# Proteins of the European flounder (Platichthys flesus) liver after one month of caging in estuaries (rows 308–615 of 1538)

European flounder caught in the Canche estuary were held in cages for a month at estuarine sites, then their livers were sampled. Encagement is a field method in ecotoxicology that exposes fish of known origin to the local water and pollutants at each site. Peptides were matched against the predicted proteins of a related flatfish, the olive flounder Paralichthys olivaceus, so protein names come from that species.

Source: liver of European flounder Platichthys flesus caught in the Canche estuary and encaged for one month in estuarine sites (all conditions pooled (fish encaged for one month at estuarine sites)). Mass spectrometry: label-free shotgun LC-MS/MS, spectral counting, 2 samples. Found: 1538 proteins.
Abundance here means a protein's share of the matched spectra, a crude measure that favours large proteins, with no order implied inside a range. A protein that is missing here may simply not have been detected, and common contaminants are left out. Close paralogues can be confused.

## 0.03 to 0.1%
* XP_019933832.1, 60S ribosomal protein L27a
* XP_019933891.1, glucose-6-phosphate isomerase-like
* XP_019933904.1, importin subunit beta-1-like, partial
* XP_019933921.1, 40S ribosomal protein S13
* XP_019934523.1, protein MON2 homolog isoform X5
* XP_019934744.1, electron transfer flavoprotein subunit alpha, mitochondrial
* XP_019934818.1, probable 2-oxoglutarate dehydrogenase E1 component DHKTD1, mitochondrial
* XP_019934831.1, dihydrolipoyl dehydrogenase, mitochondrial
* XP_019934924.1, talin-2 isoform X1
* XP_019935185.1, signal peptidase complex catalytic subunit SEC11A isoform X1
* XP_019935350.1, 26S proteasome non-ATPase regulatory subunit 14
* XP_019935560.1, very long-chain acyl-CoA synthetase-like
* XP_019935572.1, trans-1,2-dihydrobenzene-1,2-diol dehydrogenase-like
* XP_019935599.1, isocitrate dehydrogenase
* XP_019935630.1, transmembrane 9 superfamily member 2-like isoform X2
* XP_019935770.1, plakophilin-3-like
* XP_019935778.1, ferritin, heavy subunit
* XP_019935897.1, bifunctional purine biosynthesis protein PURH
* XP_019935939.1, heterogeneous nuclear ribonucleoprotein A0-like
* XP_019935944.1, non-specific lipid-transfer protein-like
* XP_019936669.1, phosphoribosylformylglycinamidine synthase
* XP_019936718.1, heterogeneous nuclear ribonucleoprotein M-like isoform X1
* XP_019936938.1, prohibitin-2 isoform X1
* XP_019936997.1, oxygen-dependent coproporphyrinogen-III oxidase, mitochondrial
* XP_019937240.1, SEC14-like protein 2 isoform X1
* XP_019937295.1, annexin A4-like
* XP_019937514.1, beta-hexosaminidase subunit beta isoform X1
* XP_019937714.1, vitamin K-dependent gamma-carboxylase isoform X1
* XP_019937958.1, tricarboxylate transport protein, mitochondrial
* XP_019937960.1, transmembrane emp24 domain-containing protein 2 isoform X2
* XP_019938106.1, cofilin-2-like
* XP_019938176.1, 60S ribosomal protein L28
* XP_019938193.1, protein ERGIC-53
* XP_019938219.1, delta-1-pyrroline-5-carboxylate synthase-like isoform X1
* XP_019938616.1, voltage-dependent anion-selective channel protein 2-like
* XP_019938716.1, peroxisomal 2,4-dienoyl-CoA reductase isoform X1
* XP_019938732.1, protein phosphatase 1B-like isoform X1
* XP_019938748.1, ras-related C3 botulinum toxin substrate 1
* XP_019938784.1, aconitate hydratase, mitochondrial
* XP_019938806.1, BRCA2 and CDKN1A-interacting protein
* XP_019938931.1, ornithine aminotransferase, mitochondrial
* XP_019938943.1, 26S protease regulatory subunit 8 isoform X1
* XP_019938965.1, cAMP-dependent protein kinase type I-alpha regulatory subunit
* XP_019939209.1, sialic acid synthase-like
* XP_019939237.1, 40S ribosomal protein S15a
* XP_019939330.1, arsenite methyltransferase
* XP_019939389.1, eukaryotic peptide chain release factor subunit 1
* XP_019939612.1, myosin-9-like isoform X1
* XP_019939648.1, myosin-11 isoform X1
* XP_019939680.1, huntingtin isoform X1
* XP_019939844.1, protein transport protein Sec23B
* XP_019940088.1, heterogeneous nuclear ribonucleoprotein A0-like
* XP_019940510.1, heterogeneous nuclear ribonucleoprotein Q-like isoform X1
* XP_019940581.1, collagen alpha-1(XII) chain isoform X1
* XP_019940590.1, tripeptidyl-peptidase 1 isoform X1
* XP_019940597.1, calmodulin
* XP_019940649.1, ADP-ribosylation factor 6
* XP_019940776.1, dihydrolipoyllysine-residue succinyltransferase component of 2-oxoglutarate dehydrogenase complex, mitochondrial-like
* XP_019940972.1, GTP-binding nuclear protein Ran
* XP_019941207.1, fructose-bisphosphate aldolase C
* XP_019941218.1, pre-mRNA-processing factor 19
* XP_019941239.1, tripartite motif-containing protein 16-like
* XP_019941326.1, pyruvate dehydrogenase E1 component subunit alpha, mitochondrial-like
* XP_019941425.1, hypoxia up-regulated protein 1
* XP_019941451.1, moesin isoform X1
* XP_019941572.1, vacuolar protein sorting-associated protein 26B-like
* XP_019941579.1, serine/threonine-protein phosphatase 2A catalytic subunit alpha isoform
* XP_019941652.1, T-complex protein 1 subunit theta isoform X1
* XP_019941703.1, plastin-3-like
* XP_019941733.1, LOW QUALITY PROTEIN: long-chain-fatty-acid--CoA ligase 6
* XP_019941850.1, 26S proteasome non-ATPase regulatory subunit 6
* XP_019941872.1, protein-glutamine gamma-glutamyltransferase 2-like
* XP_019941947.1, peptidyl-prolyl cis-trans isomerase FKBP11
* XP_019942056.1, proteasome subunit alpha type-5
* XP_019942181.1, cathepsin Z
* XP_019942194.1, host cell factor 1 isoform X1
* XP_019942235.1, cell division control protein 42 homolog isoform X1
* XP_019942298.1, ras-related protein rab7
* XP_019942427.1, guanine nucleotide-binding protein G(i) subunit alpha-2
* XP_019942459.1, keratin, type II cytoskeletal 8-like
* XP_019942679.1, keratin, type II cytoskeletal 8-like
* XP_019942989.1, thioredoxin domain-containing protein 5
* XP_019943053.1, 40S ribosomal protein S24
* XP_019943069.1, dnaJ homolog subfamily C member 13
* XP_019943126.1, carboxymethylenebutenolidase homolog
* XP_019943192.1, poly(U)-binding-splicing factor PUF60 isoform X1
* XP_019943270.1, glycine--tRNA ligase
* XP_019943288.1, 40S ribosomal protein S20
* XP_019943291.1, glycine--tRNA ligase-like
* XP_019943359.1, 60S ribosomal protein L7
* XP_019943924.1, 26S proteasome non-ATPase regulatory subunit 8
* XP_019944279.1, translocon-associated protein subunit delta
* XP_019944292.1, phosphomethylethanolamine N-methyltransferase-like isoform X1
* XP_019944475.1, ATP synthase F(0) complex subunit B1, mitochondrial
* XP_019944476.1, E3 ubiquitin-protein ligase HUWE1 isoform X1
* XP_019944694.1, nuclease-sensitive element-binding protein 1 isoform X5
* XP_019944724.1, brefeldin A-inhibited guanine nucleotide-exchange protein 2-like isoform X1
* XP_019944735.1, EF-hand domain-containing protein D2
* XP_019944772.1, serine/arginine-rich splicing factor 6-like
* XP_019944853.1, myosin light polypeptide 6 isoform X1
* XP_019944952.1, serine--tRNA ligase, cytoplasmic
* XP_019945027.1, selenide, water dikinase 1-like
* XP_019945128.1, 60S ribosomal protein L10
* XP_019945135.1, ribulose-phosphate 3-epimerase
* XP_019945229.1, inorganic pyrophosphatase
* XP_019945643.1, collagen alpha-2(VI) chain-like isoform X1
* XP_019945717.1, secernin-3
* XP_019945842.1, peroxisomal bifunctional enzyme
* XP_019945876.1, fatty acid-binding protein, heart-like
* XP_019945879.1, glutathione S-transferase A-like
* XP_019946222.1, collagen alpha-2(I) chain
* XP_019946952.1, glyceraldehyde-3-phosphate dehydrogenase 2
* XP_019947041.1, proteasome subunit alpha type-6
* XP_019947423.1, 26S protease regulatory subunit 10B
* XP_019947490.1, methylmalonate-semialdehyde dehydrogenase [acylating], mitochondrial-like
* XP_019947510.1, 26S protease regulatory subunit 4
* XP_019947991.1, plasma membrane calcium-transporting ATPase 1 isoform X1
* XP_019948197.1, pyruvate kinase PKM-like
* XP_019948459.1, valine--tRNA ligase
* XP_019948584.1, protein ABHD16A isoform X1
* XP_019948686.1, 40S ribosomal protein S9
* XP_019948688.1, 60S ribosomal protein L18
* XP_019948842.1, endoplasmic reticulum resident protein 44
* XP_019948931.1, mannosyl-oligosaccharide 1,2-alpha-mannosidase IA-like isoform X1
* XP_019949085.1, metalloreductase STEAP4
* XP_019949185.1, eukaryotic translation initiation factor 3 subunit A
* XP_019949211.1, glutamine--fructose-6-phosphate aminotransferase [isomerizing] 1-like
* XP_019949478.1, malectin
* XP_019949499.1, ras-related protein Rab-35
* XP_019949586.1, beta-ureidopropionase
* XP_019949618.1, annexin A1
* XP_019949665.1, copper homeostasis protein cutC homolog
* XP_019949774.1, synaptic vesicle membrane protein VAT-1 homolog
* XP_019949894.1, ras-related protein Rab-5C
* XP_019950181.1, eukaryotic translation initiation factor 3 subunit D isoform X1
* XP_019950290.1, 60S ribosomal protein L27
* XP_019950628.1, coatomer subunit beta'
* XP_019950674.1, huntingtin-interacting protein 1 isoform X1
* XP_019950738.1, phenylalanine--tRNA ligase beta subunit isoform X1
* XP_019950786.1, RAC-beta serine/threonine-protein kinase
* XP_019951094.1, GMP reductase 2-like
* XP_019951492.1, cytochrome P450 3A40-like
* XP_019951644.1, 14-3-3 protein beta/alpha-1-like
* XP_019951707.1, nascent polypeptide-associated complex subunit alpha isoform X1
* XP_019951879.1, F-actin-capping protein subunit alpha-1-like
* XP_019952060.1, filamin-B-like
* XP_019952071.1, 60S ribosomal protein L22-like
* XP_019952223.1, plasma membrane calcium-transporting ATPase 1-like isoform X1
* XP_019952236.1, aflatoxin B1 aldehyde reductase member 4-like
* XP_019952308.1, poly(rC)-binding protein 2 isoform X1
* XP_019952355.1, ras-related protein Rap-1A-like
* XP_019952362.1, endothelin-converting enzyme 1
* XP_019952513.1, 40S ribosomal protein S23
* XP_019952609.1, cell adhesion molecule 1-like
* XP_019952741.1, leucine--tRNA ligase, cytoplasmic
* XP_019952832.1, fatty aldehyde dehydrogenase-like
* XP_019952903.1, T-complex protein 1 subunit zeta
* XP_019952981.1, acetyl-CoA acetyltransferase, cytosolic
* XP_019953039.1, apolipoprotein B-100-like
* XP_019953060.1, delta-1-pyrroline-5-carboxylate synthase-like
* XP_019953101.1, apolipoprotein B-100-like
* XP_019953221.1, 3'(2'),5'-bisphosphate nucleotidase 1
* XP_019953448.1, UDP-glucose:glycoprotein glucosyltransferase 1
* XP_019953481.1, protein phosphatase 1B
* XP_019953560.1, solute carrier family 2, facilitated glucose transporter member 2
* XP_019953689.1, LOW QUALITY PROTEIN: obg-like ATPase 1
* XP_019953781.1, propionyl-CoA carboxylase beta chain, mitochondrial
* XP_019954347.1, 26S protease regulatory subunit 6A
* XP_019954367.1, importin-7
* XP_019954424.1, 60S ribosomal protein L5-like
* XP_019954492.1, lysine--tRNA ligase isoform X1
* XP_019954524.1, 60S ribosomal protein L13
* XP_019954728.1, dynein light chain 2, cytoplasmic
* XP_019954774.1, lysosome membrane protein 2-like isoform X1
* XP_019954811.1, voltage-dependent anion-selective channel protein 2-like isoform X2
* XP_019954824.1, fumarylacetoacetate hydrolase domain-containing protein 2-like isoform X1
* XP_019954855.1, threonine--tRNA ligase, cytoplasmic
* XP_019954860.1, septin-2
* XP_019954878.1, peroxisomal multifunctional enzyme type 2
* XP_019954902.1, dehydrogenase/reductase SDR family member 1
* XP_019955176.1, collagen alpha-3(VI) chain-like
* XP_019955179.1, collagen alpha-3(VI) chain
* XP_019955182.1, actin-related protein 3-like
* XP_019955826.1, succinate--CoA ligase
* XP_019955838.1, ADP/ATP translocase 1
* XP_019956051.1, 40S ribosomal protein S6
* XP_019956174.1, lambda-crystallin homolog
* XP_019956462.1, coronin-1C
* XP_019956569.1, alcohol dehydrogenase
* XP_019956694.1, prominin-1 isoform X1
* XP_019956735.1, cytosol aminopeptidase
* XP_019956785.1, acidic leucine-rich nuclear phosphoprotein 32 family member B isoform X1
* XP_019956833.1, general vesicular transport factor p115 isoform X3
* XP_019956972.1, ATP-binding cassette sub-family D member 3
* XP_019957057.1, inter-alpha-trypsin inhibitor heavy chain H3-like isoform X1
* XP_019957188.1, GDH/6PGL endoplasmic bifunctional protein
* XP_019957453.1, NADH dehydrogenase [ubiquinone] flavoprotein 1, mitochondrial-like isoform X1
* XP_019957532.1, ribonuclease UK114-like isoform X2
* XP_019957571.1, cytosolic non-specific dipeptidase-like
* XP_019957723.1, guanine nucleotide-binding protein G(o) subunit alpha isoform X1
* XP_019957748.1, nucleosome assembly protein 1-like 4 isoform X1
* XP_019957877.1, aldehyde oxidase isoform X1
* XP_019958043.1, dolichyl-diphosphooligosaccharide--protein glycosyltransferase subunit STT3B
* XP_019958053.1, 40S ribosomal protein S5
* XP_019958061.1, 40S ribosomal protein S27
* XP_019958194.1, actin-related protein 2/3 complex subunit 1A
* XP_019958271.1, succinyl-CoA:3-ketoacid coenzyme A transferase 1, mitochondrial
* XP_019958325.1, peroxisomal sarcosine oxidase
* XP_019958509.1, hydroxyacid oxidase 1
* XP_019958530.1, uncharacterized protein LOC109639482
* XP_019958638.1, septin-2B isoform X1
* XP_019959022.1, transmembrane emp24 domain-containing protein 7
* XP_019959114.1, propionyl-CoA carboxylase alpha chain, mitochondrial
* XP_019959379.1, electron transfer flavoprotein-ubiquinone oxidoreductase, mitochondrial
* XP_019959386.1, dihydropteridine reductase
* XP_019959492.1, 60S ribosomal protein L26
* XP_019959642.1, tubulin alpha-1C chain-like
* XP_019959736.1, protein SEC13 homolog
* XP_019959930.1, epiplakin-like
* XP_019960096.1, palmitoyl-protein thioesterase 1
* XP_019960126.1, dnaJ homolog subfamily B member 11
* XP_019960231.1, APOBEC1 complementation factor-like
* XP_019960279.1, citrate synthase, mitochondrial
* XP_019960291.1, crystallin J1A-like
* XP_019960392.1, serine/threonine-protein phosphatase alpha-2 isoform-like
* XP_019960716.1, splicing factor 3B subunit 1 isoform X1
* XP_019961379.1, collagen alpha-1(I) chain-like
* XP_019961405.1, 10 kDa heat shock protein, mitochondrial
* XP_019961483.1, elongation factor Tu, mitochondrial
* XP_019961655.1, puromycin-sensitive aminopeptidase
* XP_019961737.1, ADP-ribosylation factor 4
* XP_019961942.1, 26S proteasome non-ATPase regulatory subunit 3
* XP_019961946.1, actin-related protein 3
* XP_019962064.1, thromboxane-A synthase
* XP_019962091.1, ubiquitin carboxyl-terminal hydrolase 7 isoform X1
* XP_019962226.1, purine nucleoside phosphorylase-like
* XP_019962326.1, lysosomal alpha-glucosidase-like isoform X1
* XP_019962365.1, phosphatidylinositol-binding clathrin assembly protein-like isoform X1
* XP_019962518.1, desmoplakin isoform X1
* XP_019962520.1, serine/arginine-rich splicing factor 5-like
* XP_019962526.1, desmoplakin isoform X2
* XP_019962571.1, methylmalonyl-CoA mutase, mitochondrial
* XP_019962968.1, plasminogen-like, partial
* XP_019962972.1, tubulin alpha chain-like
* XP_019963408.1, cytochrome P450 2K1-like
* XP_019963557.1, protein transport protein Sec24C isoform X1
* XP_019963868.1, low-density lipoprotein receptor, partial
* XP_019963970.1, sideroflexin-2
* XP_019963995.1, heterogeneous nuclear ribonucleoprotein A/B isoform X1
* XP_019964141.1, 4-hydroxy-2-oxoglutarate aldolase, mitochondrial-like, partial
* XP_019964337.1, thymidine phosphorylase, partial
* XP_019964410.1, 2-oxoglutarate dehydrogenase, mitochondrial-like
* XP_019964548.1, alpha-actinin-1 isoform X1
* XP_019964587.1, 60S ribosomal protein L24
* XP_019964624.1, ras-related protein Rab-10
* XP_019964718.1, antithrombin-III
* XP_019964738.1, aldehyde dehydrogenase family 9 member A1-B-like
* XP_019964767.1, long-chain specific acyl-CoA dehydrogenase, mitochondrial
* XP_019964808.1, glycogen debranching enzyme isoform X2
* XP_019964860.1, carbonyl reductase
* XP_019964870.1, arginine--tRNA ligase, cytoplasmic
* XP_019965256.1, echinoderm microtubule-associated protein-like 4, partial
* XP_019965267.1, 60S ribosomal protein L37a
* XP_019965324.1, arginase, hepatic-like
* XP_019965416.1, 40S ribosomal protein S17
* XP_019965445.1, minor histocompatibility antigen H13
* XP_019965459.1, S-adenosylmethionine synthase
* XP_019965557.1, 60S ribosomal protein L18a
* XP_019965646.1, spectrin beta chain, non-erythrocytic 1-like, partial
* XP_019965836.1, 60S ribosomal protein L12 isoform X1
* XP_019965938.1, delta(3,5)-Delta(2,4)-dienoyl-CoA isomerase, mitochondrial, partial
* XP_019966064.1, junction plakoglobin-like
* XP_019966094.1, aconitate hydratase, mitochondrial-like, partial
* XP_019966405.1, purine nucleoside phosphorylase-like
* XP_019966540.1, cullin-associated NEDD8-dissociated protein 1
* XP_019966675.1, dihydropyrimidine dehydrogenase
* XP_019966717.1, 26S proteasome non-ATPase regulatory subunit 13, partial
* XP_019966731.1, heterogeneous nuclear ribonucleoprotein Q
* XP_019966771.1, 60S ribosomal protein L21
* XP_019967212.1, selenium-binding protein 1-like, partial
* XP_019967292.1, transducin beta-like protein 2
* XP_019967394.1, medium-chain specific acyl-CoA dehydrogenase, mitochondrial
* XP_019967448.1, actin-related protein 2/3 complex subunit 2
* XP_019967468.1, spectrin beta chain, non-erythrocytic 1-like, partial
* XP_019967526.1, 3-hydroxyacyl-CoA dehydrogenase type-2
* XP_019967815.1, triokinase/FMN cyclase
* XP_019967924.1, UDP-N-acetylhexosamine pyrophosphorylase-like protein 1
* XP_019967927.1, non-specific lipid-transfer protein
* XP_019967947.1, beta-enolase
* XP_019968034.1, eukaryotic translation initiation factor 2 subunit 3 isoform X1
* XP_019968065.1, fibrinogen beta chain
* XP_019968067.1, alanine aminotransferase 2-like
* XP_019968284.1, eukaryotic translation initiation factor 3 subunit F
* XP_019968297.1, eukaryotic initiation factor 4A-III
* XP_019968349.1, T-complex protein 1 subunit beta, partial
* XP_019968355.1, T-complex protein 1 subunit beta-like, partial
* XP_019968369.1, ATP synthase subunit gamma, mitochondrial isoform X1
* XP_019968827.1, 40S ribosomal protein S21
* XP_019968885.1, 6-phosphofructo-2-kinase/fructose-2,6-bisphosphatase 1-like, partial
* XP_019968933.1, isocitrate dehydrogenase
* XP_019969049.1, glucose-6-phosphate isomerase-like, partial
* XP_019969082.1, 40S ribosomal protein S3
* XP_019969097.1, talin-1-like, partial
* XP_019969284.1, epidermal retinol dehydrogenase 2 isoform X1
* XP_019969304.1, 60S ribosomal protein L35a, partial
* XP_019969451.1, sulfite oxidase, mitochondrial, partial
* XP_019969629.1, formimidoyltransferase-cyclodeaminase, partial
* XP_019969650.1, uncharacterized protein LOC109648299